Title: PE O-19:1_22:6

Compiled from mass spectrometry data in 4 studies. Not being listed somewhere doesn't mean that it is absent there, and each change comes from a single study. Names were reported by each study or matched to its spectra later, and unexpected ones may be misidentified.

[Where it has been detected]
heart (Mus musculus); 1 study
kidney (Mus musculus); 1 study
skeletal muscle (Mus musculus); 1 study
lung airways (Mus musculus); 1 study

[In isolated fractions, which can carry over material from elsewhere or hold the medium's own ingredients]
skeletal muscle, mitochondria (Mus musculus); 1 study